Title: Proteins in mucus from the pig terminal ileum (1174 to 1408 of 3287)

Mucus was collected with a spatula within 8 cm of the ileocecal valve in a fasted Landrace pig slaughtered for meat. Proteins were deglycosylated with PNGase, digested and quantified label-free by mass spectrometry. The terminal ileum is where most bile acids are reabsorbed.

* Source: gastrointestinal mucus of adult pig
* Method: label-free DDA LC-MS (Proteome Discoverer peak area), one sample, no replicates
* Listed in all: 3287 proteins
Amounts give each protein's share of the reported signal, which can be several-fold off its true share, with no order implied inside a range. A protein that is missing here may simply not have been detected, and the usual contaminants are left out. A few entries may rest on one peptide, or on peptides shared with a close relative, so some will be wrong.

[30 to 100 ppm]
* A0A287BRW3 (Ribosomal protein L15)
* A0A480RQR3 (Arylamine N-acetyltransferase 1 isoform b)
* ABRAXAS2 (Abraxas 2, BRISC complex subunit)
* ACAA1 (3-ketoacyl-CoA thiolase, peroxisomal isoform X1)
* ACSF2 (Acyl-CoA synthetase family member 2)
* ADH1C (Uncharacterized protein)
* AGK (Acylglycerol kinase)
* AKAP8L (A-kinase anchoring protein 8 like)
* ALDH7A1 (Aldehyde dehydrogenase 7 family member A1)
* ALG9 (Uncharacterized protein)
* ANKS4B (Ankyrin repeat and SAM domain-containing protein 4B)
* AP2M1 (AP-2 complex subunit mu)
* AP3D1 (AP-3 complex subunit delta-1 isoform 3)
* ARF3 (Uncharacterized protein)
* ARHGAP5 (Rho GTPase activating protein 5)
* ASRGL1 (Asparaginase and isoaspartyl peptidase 1)
* ATAD1 (ATPase family AAA domain containing 1)
* ATP2B1 (Calcium-transporting ATPase)
* ATP2B4 (Calcium-transporting ATPase)
* BAIAP2L1 (BAI1 associated protein 2 like 1)
* BAK1 (Bcl-2 homologous antagonist/killer)
* BCL2L15 (AP complex subunit beta)
* BUB3 (BUB3 mitotic checkpoint protein)
* C11orf54 (Chromosome 11 open reading frame 54)
* CAPG (Capping actin protein, gelsolin like)
* CAPN2 (Calpain-2 catalytic subunit)
* CAPRIN1 (Cell cycle associated protein 1)
* CASK (Calcium/calmodulin dependent serine protein kinase)
* CCAR2 (DBC1 domain-containing protein)
* CES3 (Carboxylic ester hydrolase)
* CGN (Uncharacterized protein)
* CHCHD6 (MICOS complex subunit)
* CHD4 (Uncharacterized protein)
* CHMP5 (Uncharacterized protein)
* CMAH (Cytidine monophospho-N-acetylneuraminic acid hydroxylase)
* CNTF (Ciliary neurotrophic factor)
* COG1 (Component of oligomeric golgi complex 1)
* COMTD1 (Catechol O-methyltransferase domain-containing protein 1)
* COPE (Coatomer subunit epsilon)
* CPD (Carboxypeptidase D)
* CRAT (Carnitine O-acetyltransferase)
* CTSS (Cathepsin S)
* CTSW (Cathepsin W)
* CYP2J34 (Cytochrome P450 2J2)
* DAB2 (DAB adaptor protein 2)
* DAP3 (Death associated protein 3)
* DARS (Aspartyl-tRNA synthetase)
* DCTN1 (CAP-Gly domain-containing protein)
* DDX5 (DEAD-box helicase 5)
* DDX50 (DExD-box helicase 50)
* DDX6 (DEAD (Asp-Glu-Ala-Asp) box helicase 6)
* DENND2D (DENN domain containing 2D)
* DENR (Density-regulated protein)
* DERL1 (Derlin 1)
* DHDH (Trans-1,2-dihydrobenzene-1,2-diol dehydrogenase)
* DLST (Dihydrolipoyllysine-residue succinyltransferase component of 2-oxoglutarate dehydrogenase complex, mitochondrial)
* DPYD (Dihydropyrimidine dehydrogenase [NADP(+)])
* DUOX2 (Dual oxidase 2)
* ECE2 (26S proteasome non-ATPase regulatory subunit 2)
* EHD4 (EH domain containing 4)
* EIF2AK2 (Eukaryotic translation initiation factor 2 alpha kinase 2)
* EIF3D (Uncharacterized protein)
* EIF4A3 (Eukaryotic initiation factor 4A-III)
* EIF5B (Eukaryotic translation initiation factor 5B)
* EMC1 (ER membrane protein complex subunit 1)
* EMC2 (ER membrane protein complex subunit 2)
* ENO2 (Enolase 2)
* ENO3 (Beta-enolase)
* EPX (Eosinophil peroxidase)
* ETFDH (Electron transfer flavoprotein-ubiquinone oxidoreductase, mitochondrial)
* FAM227B (Family with sequence similarity 227 member B)
* FAM49B (Uncharacterized protein)
* FAM83H (Family with sequence similarity 83 member H)
* FARSA (Phenylalanine--tRNA ligase alpha subunit)
* FBLN1 (Fibulin-1)
* FLNA (Filamin A)
* FLNC (Filamin C)
* G6PD (Glucose-6-phosphate dehydrogenase)
* GAK (Cyclin G associated kinase)
* GALM (Galactose mutarotase)
* GBA2 (Non-lysosomal glucosylceramidase)
* GBP2 (Uncharacterized protein)
* GHITM (Growth hormone-inducible transmembrane protein)
* GMPPA (Mannose-1-phosphate guanylyltransferase regulatory subunit alpha)
* GMPR (Uncharacterized protein)
* GMPR2 (GMP reductase)
* Gne (Bifunctional UDP-N-acetylglucosamine 2-epimerase/N-acetylmannosamine kinase isoform X1)
* GOLPH3L (Golgi phosphoprotein 3 like)
* GPATCH1 (G-patch domain containing 1)
* GRN (Uncharacterized protein)
* H1F0 (H1 histone family member 0)
* HDHD5 (Haloacid dehalogenase like hydrolase domain containing 5)
* HEXA (Beta-hexosaminidase)
* HM13 (Histocompatibility minor 13)
* HMGN3 (High mobility group nucleosomal binding domain 3)
* HNMT (Histamine N-methyltransferase isoform 1)
* HSDL2 (Hydroxysteroid dehydrogenase like 2)
* IARS2 (Isoleucine--tRNA ligase, mitochondrial)
* IDE (Insulin degrading enzyme)
* IFITM1 (Interferon-induced transmembrane protein 1)
* IRF6 (Interferon regulatory factor 6)
* IVD (Uncharacterized protein)
* KIF13A (Kinesin family member 13A)
* LAMTOR3 (Late endosomal/lysosomal adaptor, MAPK and MTOR activator 3)
* LANCL1 (LanC like 1)
* LARS (Leucyl-tRNA synthetase)
* LMAN2 (Lectin, mannose binding 2)
* LOC100153139 (HLA class II histocompatibility antigen, DRB1-4 beta chain isoform X2)
* LOC100157017 (Uncharacterized protein)
* LOC100523213 (Ig-like domain-containing protein)
* LOC100526209 (Uncharacterized protein)
* LOC100626015 (Uncharacterized protein)
* LRBA (LPS responsive beige-like anchor protein)
* MANF (Uncharacterized protein)
* MAP2K3 (Mitogen-activated protein kinase kinase 3)
* MCCC1 (DCN1-like protein)
* MCM5 (Minichromosome maintenance complex component 5)
* MCM7 (DNA replication licensing factor MCM7)
* MFN2 (Mitofusin 2)
* MIA2 (CTAGE family member 5 isoform 8)
* MINK1 (Misshapen like kinase 1)
* MOB1A (MOB kinase activator 1A)
* MRPL30 (39S ribosomal protein L30, mitochondrial)
* MRPL40 (Uncharacterized protein)
* MRPS26 (28S ribosomal protein S26, mitochondrial)
* MYO6 (Unconventional myosin-VI)
* NAALADL2 (Inactive N-acetylated-alpha-linked acidic dipeptidase-like protein 2)
* NAGK (N-acetylglucosamine kinase)
* NDUFAB1 (NADH:ubiquinone oxidoreductase subunit AB1)
* NDUFS6 (NADH dehydrogenase [ubiquinone] iron-sulfur protein 6, mitochondrial)
* NIPSNAP2 (Nipsnap homolog 2)
* NIPSNAP3A (Nipsnap homolog 3A)
* NMT1 (N-myristoyltransferase 1)
* NT5DC1 (5'-nucleotidase domain containing 1)
* NUCB1 (Nucleobindin 1)
* NUDC (CS domain-containing protein)
* NUDCD3 (NudC domain containing 3)
* NUP205 (Nucleoporin 205)
* OPA1 (OPA1 mitochondrial dynamin like GTPase)
* OSTC (Oligosaccharyltransferase complex non-catalytic subunit)
* PAPSS1 (3'-phosphoadenosine 5'-phosphosulfate synthase 1)
* PAPSS2 (3'-phosphoadenosine 5'-phosphosulfate synthase 2)
* PARP1 (Poly [ADP-ribose] polymerase)
* PCCA (Propionyl-CoA carboxylase alpha chain, mitochondrial)
* PCK2 (Phosphoenolpyruvate carboxykinase 2, mitochondrial)
* PCNP (PEST proteolytic signal containing nuclear protein)
* PCYT2 (Ethanolamine-phosphate cytidylyltransferase isoform 1)
* PDCD4 (Programmed cell death 4)
* PDCD6 (Programmed cell death 6)
* PDE4DIP (Phosphodiesterase 4D interacting protein)
* PDHX (Dihydrolipoamide acetyltransferase component of pyruvate dehydrogenase complex)
* PDPK1 (3-phosphoinositide dependent protein kinase 1)
* PGLYRP1 (Peptidoglycan-recognition protein)
* PGM1 (Phosphoglucomutase 1)
* PKP2 (Plakophilin 2)
* PLAA (Phospholipase A2 activating protein)
* PLIN3 (Perilipin)
* PMM2 (Uncharacterized protein)
* PNN (Uncharacterized protein)
* POU2F1 (POU domain, class 2, transcription factor 1)
* PPP2R5D (Protein phosphatase 2 regulatory subunit B'delta)
* PPP4C (Serine/threonine-protein phosphatase)
* PRPF4 (Pre-mRNA processing factor 4)
* PRRC1 (Proline rich coiled-coil 1)
* PSMA1 (Proteasome subunit alpha type)
* PSMB2 (Proteasome subunit beta 2)
* PSMD14 (26S proteasome non-ATPase regulatory subunit 14)
* PURB (Purine rich element binding protein B)
* PYCR1 (Pyrroline-5-carboxylate reductase)
* QSOX1 (Sulfhydryl oxidase)
* RACK1 (Small ribosomal subunit protein RACK1)
* RAE1 (mRNA export factor)
* RANBP2 (RAN binding protein 2)
* RBM25 (RNA binding motif protein 25)
* RELCH (LisH domain and HEAT repeat-containing protein KIAA1468 homolog isoform X4)
* RETSAT (All-trans-retinol 13,14-reductase)
* RNH1 (Ribonuclease inhibitor)
* RPA1 (Replication protein A1)
* RPL19 (Ribosomal protein L19)
* RPL22L1 (Uncharacterized protein)
* SAR1B (Small COPII coat GTPase SAR1B)
* SCARB2 (Scavenger receptor class B member 2)
* SEC11A (SEC11 homolog A, signal peptidase complex subunit)
* SELENOF (Selenoprotein F)
* SEPTIN6 (Septin 6)
* SEPTIN8 (Septin 8)
* SERPINA1 (Alpha-1-antitrypsin)
* SF3B2 (Splicing factor 3b subunit 2)
* SH3BGRL (SH3 domain-binding glutamic acid-rich-like protein)
* SH3BP1 (Uncharacterized protein)
* SHMT2 (Serine hydroxymethyltransferase 2)
* SLC27A4 (Solute carrier family 27 member 4)
* SLC44A4 (Choline transporter-like protein 4)
* SLC5A10 (Phosphoribosyl pyrophosphate synthase-associated protein 2 isoform 1)
* SPR (Sepiapterin reductase)
* SRP68 (Signal recognition particle 68)
* SRPRB (SRP receptor subunit beta)
* SRRM2 (Serine/arginine repetitive matrix 2)
* STMN1 (Stathmin)
* STX12 (Uncharacterized protein)
* STX7 (Syntaxin 7)
* SULT1B1 (Sulfotransferase)
* SYNGR2 (Synaptogyrin)
* TAF15 (Uncharacterized protein)
* TAOK3 (TAO kinase 3)
* TBCA (Tubulin-specific chaperone A)
* TCEA1 (Transcription elongation factor A1)
* TCERG1 (Transcription elongation regulator 1)
* THYN1 (Thymocyte nuclear protein 1)
* TIAL1 (TIA1 cytotoxic granule associated RNA binding protein like 1)
* TJP1 (Tight junction protein 1)
* TMED7 (Transmembrane emp24 domain-containing protein 7)
* TNK1 (Tyrosine kinase non receptor 1)
* TOLLIP (Uncharacterized protein)
* TOMM20 (Translocase of outer mitochondrial membrane 20)
* TOMM40 (Translocase of outer mitochondrial membrane 40)
* TOR1AIP1 (Torsin 1A interacting protein 1)
* TPD52L2 (TPD52 like 2)
* TSN (Translin)
* TSTD1 (Thiosulfate sulfurtransferase like domain containing 1)
* TXN (Thioredoxin)
* UBE2D3 (Ubiquitin-conjugating enzyme E2 D3 isoform 1)
* UPF1 (UPF1 RNA helicase and ATPase)
* USH1C (USH1 protein network component harmonin)
* USP15 (Ubiquitin carboxyl-terminal hydrolase)
* USP9X (Putative ubiquitin carboxyl-terminal hydrolase FAF-X isoform 4)
* VKORC1 (Vitamin K epoxide reductase complex subunit 1)
* VPS13C (Vacuolar protein sorting 13 homolog C)
* WDR44 (WD repeat domain 44)
* XAB2 (XPA binding protein 2)
* YES1 (Tyrosine-protein kinase)
* YTHDF3 (YTH N6-methyladenosine RNA binding protein 3)
* ZBTB8OS (Protein archease isoform 1)
* ZC3H15 (Zinc finger CCCH-type containing 15)
* ZFR (Zinc finger RNA binding protein)